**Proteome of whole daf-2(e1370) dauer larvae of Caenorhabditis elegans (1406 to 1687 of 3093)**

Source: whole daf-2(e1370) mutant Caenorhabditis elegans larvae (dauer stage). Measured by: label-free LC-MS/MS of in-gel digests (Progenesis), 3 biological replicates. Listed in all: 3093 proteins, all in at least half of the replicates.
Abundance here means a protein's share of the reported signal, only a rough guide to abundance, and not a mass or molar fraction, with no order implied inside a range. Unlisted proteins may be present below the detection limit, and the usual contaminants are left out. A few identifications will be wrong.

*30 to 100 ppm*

| gene | protein |
| --- | --- |
| B0228.7 | S-methyl-5'-thioadenosine phosphorylase |
| C55A6.6 | DeHydrogenases, Short chain |
| cal-5 | CALmodulin related genes |
| ccep-290 | CEntrosomal Protein |
| CELE_R07E3.1 | Papain family cysteine protease |
| cnb-1 | Protein phosphatase 2B regulatory subunit cnb-1 |
| epn-1 | EPsiN (Endocytic protein) homolog |
| lmtr-2 | Ragulator complex protein LAMTOR2 homolog |
| pph-5 | Serine/threonine-protein phosphatase 5 |
| Y48A6B.3 | Putative H/ACA ribonucleoprotein complex subunit 2-like protein |

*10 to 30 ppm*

| gene | protein |
| --- | --- |
| acox-1.1 | Acyl-coenzyme A oxidase acox-1.1 |
| acs-13 | Fatty Acid CoA Synthetase family |
| alp-1 | ALP/Enigma encoding |
| ama-1 | DNA-directed RNA polymerase II subunit RPB1 |
| arx-5 | Probable actin-related protein 2/3 complex subunit 3 |
| asp-5 | ASpartyl Protease |
| asp-6 | Aspartic protease 6 |
| atg-3 | Autophagy-related protein 3 |
| atg-4.1 | Cysteine protease atg-4.1 |
| B0001.4 | Probable uridine-cytidine kinase |
| B0035.3 | Macro domain-containing protein |
| B0495.5 | Uncharacterized protein B0495.5 |
| B0495.7 | Putative endoplasmic reticulum metallopeptidase 1-A |
| bca-2 | Carbonic anhydrase |
| C01G10.7 | Citramalyl-CoA lyase, mitochondrial |
| C03G6.17 | DUF1248 domain-containing protein |
| C12D8.1 | K Homology domain-containing protein |
| C17H12.4 | Carboxylesterase type B domain-containing protein |
| C29F7.2 | CHK kinase-like domain-containing protein |
| C29H12.2 | Sugar phosphate transporter domain-containing protein |
| C30H6.7 | 2-oxoacid dehydrogenase acyltransferase catalytic domain-containing protein |
| C30H6.8 | protein-disulfide reductase |
| C32E8.9 | Ethylmalonyl-CoA decarboxylase |
| C37H5.13 | Acyl-coenzyme A thioesterase 8 |
| C39D10.8 | DUF4440 domain-containing protein |
| C44E12.1 | Peptidase M20 dimerisation domain-containing protein |
| C49C3.4 | EGF-like domain-containing protein |
| C50F2.3 | Pre-mRNA-splicing factor SYF1 |
| C55A6.7 | DeHydrogenases, Short chain |
| cah-6 | Carbonic AnHydrase |
| ccct-1 | Coiled-coil and C2 domain-containing protein 1-like |
| ccdc-47 | CCDC (Human Coiled Coil Domain Containing) homolog |
| cdc-48.3 | ATPase family protein 2 homolog |
| cdkr-3 | CDK5RAP3 protein homolog |
| ced-10 | Ras-related protein ced-10 |
| CELE_F01D4.8 | Tryptophan synthase beta chain-like PALP domain-containing protein |
| CELE_F08G12.2 | U5 small nuclear ribonucleoprotein 40 kDa protein |
| CELE_F09E10.7 | DUF4440 domain-containing protein |
| CELE_F09F7.6 | Ferritin |
| CELE_F10A3.17 | DUF38 domain-containing protein |
| CELE_F13C5.2 | Bromo domain-containing protein |
| CELE_F20D1.9 | Mitochondrial glutamate carrier 1 |
| CELE_F25H2.4 | MPN domain-containing protein |
| CELE_F31D4.2 | Sugar phosphate phosphatase |
| CELE_F32A5.8 | DeHydrogenases, Short chain |
| CELE_F33C8.4 | KIF-binding protein |
| CELE_F35F10.5 | DUF19 domain-containing protein |
| CELE_F35G12.12 | 26S proteasome non-ATPase regulatory subunit 5 |
| CELE_F37C12.3 | Acyl carrier protein |
| CELE_F38A1.8 | SRP54-type proteins GTP-binding domain-containing protein |
| CELE_F38A5.2 | TraB domain-containing protein |
| CELE_F38E9.5 | Twinfilin |
| CELE_F39B2.3 | 15-oxoprostaglandin 13-reductase |
| CELE_F40A3.2 | EGF-like domain-containing protein |
| CELE_F43D9.3 | Sec1 family domain-containing protein 1 |
| CELE_F47G9.1 | GOLD domain-containing protein |
| CELE_F49C12.7 | CHK kinase-like domain-containing protein |
| CELE_F54D5.12 | D-2-hydroxyglutarate dehydrogenase, mitochondrial |
| CELE_F57C9.1 | pyridoxal kinase |
| CELE_M01H9.3 | Expressed conserved protein |
| CELE_M142.5 | AD domain-containing protein |
| CELE_R04B5.5 | Sorbitol dehydrogenase |
| CELE_R05D8.7 | DeHydrogenases, Short chain |
| CELE_R119.3 | DeHydrogenases, Short chain |
| CELE_R12C12.5 | Charged multivesicular body protein 4b |
| CELE_R13A5.10 | CMP/dCMP-type deaminase domain-containing protein |
| CELE_R148.3 | DUF2846 domain-containing protein |
| CELE_R186.3 | ADP-ribosylation factor-related protein 1 |
| CELE_T03F1.11 | EF-hand domain-containing protein |
| CELE_T04C12.11 | LITAF domain-containing protein |
| CELE_T04G9.4 | L-aminoadipate-semialdehyde dehydrogenase-phosphopantetheinyl transferase |
| CELE_T05B4.12 | ShKT domain-containing protein |
| CELE_T05G5.5 | Dephospho-CoA kinase 1 |
| CELE_T16G1.9 | EIF3k |
| CELE_T20B3.1 | Choline/carnitine acyltransferase domain-containing protein |
| CELE_W02D7.5 | aralkylamine N-acetyltransferase |
| CELE_W02H5.8 | Triokinase/FMN cyclase |
| CELE_W04G3.5 | Uncharacterized protein |
| CELE_W07E11.1 | glutamate synthase (NADH) |
| CELE_W07G4.3 | Protein kinase domain-containing protein |
| CELE_W09D10.4 | Protein phosphatase |
| CELE_Y105C5B.5 | DUF4440 domain-containing protein |
| CELE_Y110A2AR.3 | NECAP PHear domain-containing protein |
| CELE_Y32F6A.5 | Retinoid-inducible serine carboxypeptidase |
| CELE_Y39A3CL.4 | TLDc domain-containing protein |
| CELE_Y53F4B.18 | Amidase domain-containing protein |
| CELE_Y53G8AR.9 | C3H1-type domain-containing protein |
| CELE_Y56A3A.7 | Homeobox protein cut-like |
| CELE_Y65B4A.6 | RNA helicase |
| CELE_Y65B4A.8 | Cytidyltransferase-like domain-containing protein |
| CELE_Y69A2AR.16 | Exportin-4 |
| CELE_Y6E2A.4 | SUN domain-containing protein |
| CELE_Y71G10AL.1 | RRM domain-containing protein |
| CELE_Y71H2AM.20 | Serine/threonine-protein phosphatase 2A activator |
| CELE_Y71H2AM.6 | DNA/pantothenate metabolism flavoprotein C-terminal domain-containing protein |
| CELE_Y7A5A.1 | Delta(24)-sterol reductase |
| CELE_ZC443.1 | NADP-dependent oxidoreductase domain-containing protein |
| CELE_ZK1098.11 | Protein NATD1 |
| CELE_ZK355.8 | Lipoprotein |
| CELE_ZK550.3 | Peptidase M3A/M3B catalytic domain-containing protein |
| ckc-1 | Choline Kinase C |
| clec-63 | C-type LECtin |
| coq-5 | 2-methoxy-6-polyprenyl-1,4-benzoquinol methylase, mitochondrial |
| coq-6 | Ubiquinone biosynthesis monooxygenase COQ6, mitochondrial |
| coq-8 | Atypical kinase coq-8, mitochondrial |
| cpna-2 | Copine family protein 2 |
| csn-2 | COP9 signalosome complex subunit 2 |
| csn-4 | COP9 signalosome complex subunit 4 |
| ctg-2 | CRAL/TRIO and GOLD domain containing |
| cysl-3 | Cysteine synthase 3 |
| D1044.1 | Uncharacterized kinase-like protein D1044.1 |
| dad-1 | Dolichyl-diphosphooligosaccharide--protein glycosyltransferase subunit dad-1 |
| dcap-1 | mRNA-decapping enzyme 1 |
| dcn-1 | Defective in cullin neddylation protein 1 |
| ddx-15 | DEAD boX helicase homolog |
| dhs-13 | DeHydrogenases, Short chain |
| dhs-30 | DeHydrogenases, Short chain |
| dli-1 | Dynein Light Intermediate chain |
| dod-18 | Downstream Of DAF-16 (Regulated by DAF-16) |
| dohh-1 | Deoxyhypusine hydroxylase |
| dpm-1 | Dolichol Phosphate Mannosyltransferase |
| drr-2 | Dietary Restriction Response (WT but not eat-2 lifespan increased) |
| dss-1 | Probable 26S proteasome complex subunit dss-1 |
| dtmk-1 | Thymidylate kinase |
| dyci-1 | DYnein Chain, light Intermediate |
| egl-21 | Carboxypeptidase E |
| egl-3 | Neuroendocrine convertase 2 |
| ehs-1 | Eps15 (Endocytosis protein) Homologous Sequence |
| emb-5 | Suppressor of Ty 6 homolog |
| ensa-1 | ENdoSulfine Alpha |
| exc-13 | Excretory canal abnormal exc-13 |
| F25G6.8 | Signal recognition particle 14 kDa protein |
| F37F2.2 | Probable signal recognition particle 19 kDa protein |
| F40F8.1 | UMP-CMP kinase 2 |
| fahd-1 | Oxaloacetate tautomerase fahd-1, mitochondrial |
| far-6 | Fatty Acid/Retinol binding protein |
| fbxa-64 | F-box A protein |
| fnta-1 | FarNesylTransferase, Alpha subunit |
| fust-1 | FUS/TLS RNA binding protein homolog |
| ggtb-1 | Probable geranylgeranyl transferase type-2 subunit beta |
| glt-1 | Excitatory amino acid transporter |
| gna-1 | Glucosamine 6-phosphate N-acetyltransferase |
| golg-4 | GOLGi associated coiled-coil protein homolog |
| gpc-2 | G Protein, Gamma subunit |
| grd-13 | GRounDhog (Hedgehog-like family) |
| gst-16 | Glutathione S-Transferase |
| gst-3 | Glutathione S-transferase 3 |
| haf-9 | HAlF transporter (PGP related) |
| hcf-1 | Host cell factor homolog hcf-1 |
| hda-1 | Histone deacetylase 1 |
| hgrs-1 | Hepatocyte Growth factor-Regulated TK Substrate (HRS) family |
| his-24 | Histone 24 |
| his-40 | Histone H3 |
| hpo-8 | Very-long-chain (3R)-3-hydroxyacyl-CoA dehydratase hpo-8 |
| hrde-1 | Argonaute protein hrde-1 |
| hsp-12.3 | Heat Shock Protein |
| htz-1 | Histone H2A.V |
| ife-3 | Eukaryotic translation initiation factor 4E-3 |
| itx-1 | InTestinal NeureXin-like |
| K05C4.2 | Protein jagunal homolog |
| kin-19 | Casein kinase I isoform alpha |
| kynu-1 | Kynureninase |
| laf-1 | ATP-dependent RNA helicase laf-1 |
| lam-1 | LAMinin related. See also lmb |
| lam-2 | Laminin-like protein lam-2 |
| lect-2 | Leukocyte cell-derived chemotaxin-2 homolog |
| let-418 | Protein let-418 |
| let-60 | Ras protein let-60 |
| let-630 | Small ribosomal subunit protein mS39 |
| lgg-1 | Protein lgg-1 |
| lsm-7 | LSM Sm-like protein |
| lys-3 | Lysozyme-like protein 3 |
| map-1 | Methionine aminopeptidase 1 |
| mcm-2 | DNA helicase |
| mec-17 | Alpha-tubulin N-acetyltransferase 1 |
| mog-2 | Probable U2 small nuclear ribonucleoprotein A' |
| mog-5 | Probable pre-mRNA-splicing factor ATP-dependent RNA helicase mog-5 |
| mop-25.1 | MO25 (MOuse embryo scaffolding Protein) homolog |
| mpc-2 | Probable mitochondrial pyruvate carrier 2 |
| mrps-18b | Mitochondrial Ribosomal Protein, Small |
| mrps-2 | Mitochondrial Ribosomal Protein, Small |
| mrps-26 | Mitochondrial Ribosomal Protein, Small |
| myo-5 | MYOsin heavy chain structural genes |
| nduo-4 | NADH-ubiquinone oxidoreductase chain 4 |
| ndus-8 | Probable NADH dehydrogenase [ubiquinone] iron-sulfur protein 8, mitochondrial |
| ndx-7 | Putative nudix hydrolase 7 |
| nft-1 | Nitrilase and fragile histidine triad fusion protein NitFhit |
| nola-3 | Putative H/ACA ribonucleoprotein complex subunit 3 |
| npp-10 | Nuclear pore complex protein Nup98-Nup96 |
| npp-13 | Nuclear Pore complex Protein |
| npp-16 | Nuclear pore complex protein npp-16 |
| npp-3 | Nuclear Pore complex Protein |
| nrfl-1 | Na(+)/H(+) exchange regulatory cofactor-like protein nrfl-1 |
| ntl-9 | NOT-Like (Yeast CCR4/NOT complex component) |
| nucl-1 | Nucleolin homolog 1 |
| nuo-3 | NADH Ubiquinone Oxidoreductase |
| odr-8 | Ufm1-specific protease |
| par-1 | Serine/threonine-protein kinase par-1 |
| pdk-1 | 3-phosphoinositide-dependent protein kinase 1 |
| pfd-1 | Probable prefoldin subunit 1 |
| pfd-4 | Probable prefoldin subunit 4 |
| pgal-1 | Probable peptidyl-alpha-hydroxyglycine alpha-amidating lyase pgal-1 |
| phip-1 | Protein HIstidine Phosphatase |
| phm-2 | Pharyngeal muscle protein 2 |
| pinn-1 | Peptidylprolyl isomerase |
| pmp-2 | Peroxisomal Membrane Protein related |
| poml-3 | PON (Paraoxonase) and MEC-6 Like |
| ppm-1.G | Protein phosphatase ppm-1.G |
| pptr-2 | Protein Phosphatase 2A (Two A) Regulatory subunit |
| pqn-22 | Prion-like-(Q/N-rich)-domain-bearing protein |
| prx-19 | Putative peroxisomal biogenesis factor 19 |
| puf-12 | Pumilio domain-containing protein 12 |
| R05D3.6 | Putative ATP synthase subunit epsilon, mitochondrial |
| R05D3.9/R05D3.10 | Uncharacterized protein R05D3.9 |
| R107.2 | ATP-dependent (S)-NAD(P)H-hydrate dehydratase |
| rab-14 | RAB family |
| rab-3 | RAB family |
| rab-35 | RAB family |
| rab-8 | RAB family |
| rad-8 | Reticulon-4-interacting protein 1, mitochondrial |
| rap-1 | Ras-related protein Rap-1 |
| ras-2 | GTP binding protein |
| rde-12 | DEAD-box ATP-dependent RNA helicase rde-12 |
| rme-8 | Endocytosis protein RME-8 |
| rpa-1 | Probable replication factor A 73 kDa subunit |
| rsp-2 | Probable splicing factor, arginine/serine-rich 2 |
| rsp-6 | Probable splicing factor, arginine/serine-rich 6 |
| rsu-1 | Ras SUppressor homolog |
| sams-4/sams-3 | Probable S-adenosylmethionine synthase 4 |
| sbds-1 | Ribosome maturation protein SBDS |
| sco-1 | SCO (Yeast Suppressor of Cytochrome Oxidase deficiency) homolog |
| sec-24.2 | Yeast SEC homolog |
| set-27 | SET (Trithorax/polycomb) domain containing |
| sft-4 | Surfeit locus protein 4 homolog |
| snf-3 | Sodium- and chloride-dependent betaine transporter |
| snx-1 | Sorting NeXin |
| snx-6 | Sorting NeXin |
| spp-10 | SaPosin-like Protein family |
| spp-11 | Saposin-like protein 11 |
| spp-20 | SaPosin-like Protein family |
| srp-6 | Serine or cysteine protease inhibitor |
| sta-1 | Signal transducer and activator of transcription 1 |
| stam-1 | Signal transducing adapter molecule 1 |
| stl-1 | Stomatin-like protein stl-1 |
| suox-1 | SUlfite OXidase |
| sur-5 | Acetoacetyl-CoA synthetase |
| swsn-6 | SWI/SNF nucleosome remodeling complex component |
| T01D1.4 | Probable inactive acireductone dioxygenase 1 |
| tag-96 | Galactokinase |
| tbb-6 | TuBulin, Beta |
| tep-1 | TEP (ThiolEster containing Protein) |
| trap-3 | TRanslocon-Associated Protein |
| trd-1 | Tetratricopeptide repeat-containing protein trd-1 |
| tric-1B.1 | Trimeric intracellular cation channel type 1B.1 |
| trx-4 | Thioredoxin |
| ttll-12 | Tubulin--tyrosine ligase-like protein 12 |
| ttr-36 | TransThyretin-Related family domain |
| uba-2 | SUMO-activating enzyme subunit uba-2 |
| uba-5 | Ubiquitin-like modifier-activating enzyme 5 |
| ula-1 | NEDD8-activating enzyme E1 regulatory subunit |
| unc-11 | Phosphatidylinositol-binding clathrin assembly protein unc-11 |
| vha-19 | V-type proton ATPase subunit S1 |
| vps-29 | Vacuolar protein sorting-associated protein 29 |
| wago-1 | Argonaute protein wago-1 |
| xrn-2 | 5'-3' exoribonuclease 2 homolog |
| Y51H4A.7 | Probable urocanate hydratase |
| Y92H12BR.3 | Uncharacterized protein Y92H12BR.3 |
| zig-1 | Zwei Ig domain protein zig-1 |
| ZK353.9 | PITH domain-containing protein ZK353.9 |
| ZK686.3 | Probable dolichyl-diphosphooligosaccharide--protein glycosyltransferase subunit 3 |
| zmp-4 | Zinc MetalloProtease |
| zyx-1 | Zyxin |